**PE 22:4_22:6**

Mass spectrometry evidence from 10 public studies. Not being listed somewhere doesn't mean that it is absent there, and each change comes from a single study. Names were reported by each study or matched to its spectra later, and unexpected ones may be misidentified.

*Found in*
* brain (Mus musculus) [2 studies]
* basal ganglia (Mus musculus) [2 studies]
* cerebellum (Mus musculus) [2 studies]
* cerebral cortex (Mus musculus) [2 studies]
* hippocampus (Mus musculus) [2 studies]
* skeletal muscle (Danio rerio) [1 study]
* dorsolateral prefrontal cortex (Homo sapiens) [1 study]
* eye (Mus musculus) [1 study]
* skeletal muscle (Mus musculus) [1 study]
* hypothalamus (Mus musculus) [1 study]
* medulla (Mus musculus) [1 study]
* midbrain (Mus musculus) [1 study]
* olfactory bulb (Mus musculus) [1 study]
* pons (Mus musculus) [1 study]
* thalamus (Mus musculus) [1 study]
* retina (Mus musculus) [1 study]
* heart (Mus musculus) [1 study]
* liver (Mus musculus) [1 study]
* heart (Rattus norvegicus) [1 study]
* brown adipose tissue (Rattus norvegicus) [1 study]

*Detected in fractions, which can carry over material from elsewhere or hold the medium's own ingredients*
* heart, mitochondria (Mus musculus) [1 study]
* skeletal muscle, mitochondria (Mus musculus) [1 study]

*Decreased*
* Fads2 knockout vs wild type [brain of 8-10 week old male C57BL/6J mice]: 2.1-fold (n=3)
* Fads2 knockout vs wild type [eye of 8-10 week old male C57BL/6J mice]: 3.6-fold (n=3)
* Fads2 knockout vs wild type [skeletal muscle of 8-10 week old male C57BL/6J mice]: 2.9-fold (n=3)